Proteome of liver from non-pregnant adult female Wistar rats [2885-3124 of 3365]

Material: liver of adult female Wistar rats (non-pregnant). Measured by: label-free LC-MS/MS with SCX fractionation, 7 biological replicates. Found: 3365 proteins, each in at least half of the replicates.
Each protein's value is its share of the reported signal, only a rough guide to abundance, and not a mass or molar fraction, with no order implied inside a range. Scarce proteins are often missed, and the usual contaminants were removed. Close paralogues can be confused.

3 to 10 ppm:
- Arfgef1 Brefeldin A-inhibited guanine nucleotide-exchange protein 1
- Atg4b Cysteine protease ATG4B
- Bsdc1 BSD domain containing 1
- Casp7
- Cc2d1b Coiled-coil and C2 domain-containing protein 1B
- Commd7 COMM domain containing 7
- Dnph1 5-hydroxymethyl-dUMP N-hydrolase
- Hectd1 E3 ubiquitin-protein ligase
- Lin7c Protein lin-7 homolog C
- Mov10 RNA helicase
- Nop2 Nucleolar protein 1
- Pabpn1 Polyadenylate-binding protein 2
- Plrg1 Pleiotropic regulator 1
- Ppp1r21 Protein phosphatase 1 regulatory subunit 21
- Tars2 Threonine--tRNA ligase, mitochondrial
- Ube2g1 Ubiquitin-conjugating enzyme E2 G1
- Ube2o Ubiquitin-conjugating enzyme E2O
- Usp39 Ubiquitin carboxyl-terminal hydrolase 39
- Wdfy1 WD repeat and FYVE domain-containing protein 1
- Zc3h11a Uncharacterized protein
- Zfp638 Zinc finger protein 638

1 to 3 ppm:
- A0A0G2JXG5
- A0A0G2K5N1
- Aamp Angio-associated, migratory cell protein
- Aars2 Alanine--tRNA ligase, mitochondrial
- Add3 Gamma-adducin
- Afg1l AFG1-like ATPase
- Ago1 Protein argonaute
- Ahctf1 AT hook containing transcription factor 1
- Akap2 A-kinase anchor protein 2
- Akap9 A-kinase anchoring protein 9
- Als2 Alsin
- Ang2 Angiogenin ribonuclease 2
- Angptl3 Angiopoietin-related protein 3
- Ankle2 Ankyrin repeat and LEM domain-containing protein 2
- Anxa7 Annexin
- Araf Serine/threonine-protein kinase A-Raf
- Arl6ip5 PRA1 family protein 3
- Arrb1 Beta-arrestin-1
- Ascc3 Activating signal cointegrator 1 complex subunit 3
- Atp7b Copper-transporting ATPase 2
- Bcar1 Breast cancer anti-estrogen resistance protein 1
- Bltp3b Bridge-like lipid transfer protein family member 3B
- Bmp2k BMP-2 inducible kinase
- C1galt1 Glycoprotein-N-acetylgalactosamine 3-beta-galactosyltransferase 1
- C5 Complement C5
- Cavin2 Caveolae-associated protein 2
- Cbx5 Cbx5 protein
- Ccl9 C-C motif chemokine ligand 9
- Cdc123 Translation initiation factor eIF2 assembly protein
- Cemip2 hyaluronoglucosaminidase
- Cert1 Ceramide transfer protein
- Ces2g Carboxylic ester hydrolase
- Ciao3 Cytosolic iron-sulfur assembly component 3
- Clasp2 CLIP-associating protein 2
- Clptm1l Lipid scramblase CLPTM1L
- Cobl Protein cordon-bleu
- Cog1
- Cog4 Conserved oligomeric Golgi complex subunit 4
- Col6a6 Collagen type VI alpha 6 chain
- Commd6 COMM domain-containing protein 6
- Commd8 COMM domain containing 8
- Coro1a Coronin-1A
- Cpsf2 Cleavage and polyadenylation specificity factor subunit 2
- Creb1 Cyclic AMP-responsive element-binding protein 1
- Cul4b Cullin-4B
- Cygb Cytoglobin
- Cyp4b1 Cytochrome P450 4B1
- Ddx18 ATP-dependent RNA helicase
- Des Desmin
- Diaph2 Diaphanous-related formin 2
- Dmd Dystrophin
- Dnajb4 DnaJ heat shock protein family (Hsp40) member B4
- Dnajb6 DnaJ homolog subfamily B member 6
- Dnajc8 DnaJ homolog subfamily C member 8
- Dtnb Dystrobrevin beta
- Ears2 Nondiscriminating glutamyl-tRNA synthetase EARS2, mitochondrial
- Ehd4 EH-domain containing 4
- Eif2b5 Translation initiation factor eIF2B subunit epsilon
- Elovl5 Very long chain fatty acid elongase 5
- Eny2 Transcription and mRNA export factor ENY2
- Eri3 ERI1 exoribonuclease family member 3
- Exoc1 Exocyst complex component 1
- Exoc2 Exocyst complex component 2
- Fam91a1 Fam91a1 protein
- Fbxo3 F-box only protein 3
- Fndc3b Fibronectin type III domain containing 3B
- Gatd1 Glutamine amidotransferase-like class 1 domain-containing protein 1
- Gbp6 Guanylate binding protein family member 6
- Ggh Gamma-glutamyl hydrolase
- Gnai3 Guanine nucleotide-binding protein G(i) subunit alpha-3
- Gnaq Guanine nucleotide-binding protein G(q) subunit alpha
- Golim4 Golgi integral membrane protein 4
- Gtf2i General transcription factor II-I
- Gtpbp1 GTP-binding protein 1
- Gtpbp4 GTP-binding protein 4
- Gucy1a1 Guanylate cyclase soluble subunit alpha-1
- Hbe2 Epsilon 2 globin
- Hdgfl2 Hepatoma-derived growth factor-related protein 2
- Hikeshi Protein Hikeshi
- Hip1 Huntingtin interacting protein 1
- Hnrnph1 Heterogeneous nuclear ribonucleoprotein H
- Hpn Serine protease hepsin
- Ik Protein Red
- Ikbkg NF-kappa-B essential modulator
- Il1rap Interleukin-1 receptor accessory protein
- Inmt Indolethylamine N-methyltransferase
- Insr Insulin receptor
- Ipo9 Importin 9
- Irf3 Interferon regulatory factor 3
- Isg15 Ubiquitin-like protein ISG15
- Ist1 IST1 homolog
- Itm2b Integral membrane protein 2B
- Kpna4 Importin subunit alpha
- Kti12 Protein KTI12 homolog
- Lamc1 Laminin subunit gamma-1
- Lamtor5 Ragulator complex protein LAMTOR5
- Lancl2 LanC-like protein 2
- Larp7 La-related protein 7
- Lgals8 Galectin-8
- Lipc Hepatic triacylglycerol lipase
- Lmcd1 LIM and cysteine-rich domains protein 1
- Lnpk Endoplasmic reticulum junction formation protein lunapark
- Lsm3 U6 snRNA-associated Sm-like protein LSm3
- Lztfl1 Leucine zipper transcription factor-like protein 1
- Magi1 Membrane-associated guanylate kinase, WW and PDZ domain-containing protein 1
- Map1lc3b Microtubule-associated protein 1 light chain 3 beta
- Marcksl1 MARCKS-related protein
- Masp1 Mannan-binding lectin serine protease 1
- Mcpt2 Mast cell protease 2
- Mcpt8l2
- Mfn1 Mitofusin-1
- Mrpl13 Mitochondrial ribosomal protein L13
- Mrpl23 Large ribosomal subunit protein uL23m
- Mrpl28 Large ribosomal subunit protein bL28m
- Mrpl44
- Mrpl47
- Mrps31 Small ribosomal subunit protein mS31
- Mrps5 Small ribosomal subunit protein uS5m
- Nanp N-acylneuraminate-9-phosphatase
- Nasp Nuclear autoantigenic sperm protein
- Ndufaf1 Complex I intermediate-associated protein 30, mitochondrial
- Ndufaf7 Protein arginine methyltransferase NDUFAF7, mitochondrial
- Nectin2 Nectin cell adhesion molecule 2
- Nek7 Serine/threonine-protein kinase Nek7
- Nek9 non-specific serine/threonine protein kinase
- Nolc1 Nucleolar and coiled-body phosphoprotein 1
- Npl N-acetylneuraminate lyase
- Nrbf2 Nuclear receptor-binding factor 2
- Nub1 Negative regulator of ubiquitin-like proteins 1
- Nucks1 Nuclear ubiquitous casein and cyclin-dependent kinase substrate 1
- Nup50 Nuclear pore complex protein Nup50
- Otulin ubiquitinyl hydrolase 1
- Pak1 Serine/threonine-protein kinase PAK 1
- Pard3 Partitioning defective 3 homolog
- Pard3b Par-3 family cell polarity regulator beta
- Parp12 Protein mono-ADP-ribosyltransferase PARP12
- Pde2a cGMP-dependent 3',5'-cyclic phosphodiesterase
- Pds5b Sister chromatid cohesion protein PDS5 homolog B
- Pex6 Peroxisomal ATPase PEX6
- Plcg1 1-phosphatidylinositol 4,5-bisphosphate phosphodiesterase gamma-1
- Plekhf2 Pleckstrin homology domain-containing family F member 2
- Poglut1 Protein O-glucosyltransferase 1
- Polr2j RNA polymerase II subunit J
- Ppp3ca/Ppp3cb Protein phosphatase 3 catalytic subunit alpha
- Ppp4r2 Protein phosphatase 4, regulatory subunit 2
- Ppp4r3a Protein phosphatase 4, regulatory subunit 3A
- Prkcd Protein kinase C delta type
- Prpf3 Pre-mRNA processing factor 3
- Prune1 Exopolyphosphatase PRUNE1
- Ptpn1 Tyrosine-protein phosphatase non-receptor type 1
- Ptpn12 Protein-tyrosine-phosphatase
- Pum1 Pumilio homolog 1
- Pycard PYD and CARD domain containing
- Pygb Glycogen phosphorylase, brain form
- Rab30 RAB30, member RAS onco family
- Rabgef1
- Raph1 Ras association (RalGDS/AF-6) and pleckstrin homology domains 1
- Rbm17 Splicing factor 45
- Rbm4b RNA-binding protein 4B
- Rbpms2 RNA binding protein, mRNA processing factor 2
- Relch RAB11-binding protein RELCH
- Rock2 Rho-associated protein kinase 2
- Rpap3 RNA polymerase II-associated protein 3
- Rragc Ras-related GTP-binding protein
- Rras2 RAS related 2
- Rufy3 RUN and FYVE domain containing 3
- Sars2 Serine--tRNA ligase, mitochondrial
- Scrn2 Secernin-2
- Serpina10 Protein Z-dependent protease inhibitor
- Serpina3m Serine protease inhibitor A3M
- Sh3gl1 Endophilin-A2
- Sigirr Single Ig IL-1-related receptor
- Sirt3 NAD-dependent protein deacetylase
- Skap2 Src kinase-associated phosphoprotein 2
- Slc25a16
- Slc7a2 Cationic amino acid transporter 2
- Smarca2 SWI/SNF related, matrix associated, actin dependent regulator of chromatin, subfamily a, member 2
- Snrpb2 Small nuclear ribonucleoprotein polypeptide B2
- Snx12 Sorting nexin 12
- Snx4 Sorting nexin 4
- Sparc SPARC
- Spg7 Mitochondrial inner membrane m-AAA protease component paraplegin
- Srek1 Splicing regulatory glutamine/lysine-rich protein 1
- Stap2 Signal-transducing adaptor protein 2
- Stk3 Serine/threonine-protein kinase 3
- Stk38 non-specific serine/threonine protein kinase
- Stx18 Syntaxin-18
- Stx2 Syntaxin-2
- Taco1 Translational activator of cytochrome c oxidase 1
- Tap1 Antigen peptide transporter 1
- Tbc1d13 TBC1 domain family member 13
- Tbce Tubulin-specific chaperone E
- Tdrd7 Tudor domain-containing protein 7
- Thumpd1 THUMP domain containing 1
- Tmem70 Transmembrane protein 70
- Tns3 Tensin 3
- Tom1l1 TOM1-like protein 1
- Top2a DNA topoisomerase 2-alpha
- Trappc8 Trafficking protein particle complex subunit 8
- Trim21 E3 ubiquitin-protein ligase TRIM21
- Trip12 E3 ubiquitin-protein ligase TRIP12
- Trmu Mitochondrial tRNA-specific 2-thiouridylase 1
- Tsr2
- Tstd3 Thiosulfate sulfurtransferase like domain containing 3
- Ttc39c Tetratricopeptide repeat protein 39C
- Usp19 Ubiquitin carboxyl-terminal hydrolase 19
- Vars2 Valine--tRNA ligase, mitochondrial
- Vps45 Vacuolar protein sorting-associated protein 45
- Vti1b Vesicle transport through interaction with t-SNAREs homolog 1B
- Wasf2
- Wdr44 WD repeat-containing protein 44
- Wdr45 WD repeat domain phosphoinositide-interacting protein 4
- Xaf1 XIAP associated factor 1
- Xrcc1 DNA repair protein XRCC1
- Yif1a Protein YIF1
- Yipf4 Protein YIPF4
- Zfr Zinc finger RNA-binding protein
- Zhx3 Zinc fingers and homeoboxes protein 3
- Zpr1 Zinc finger protein ZPR1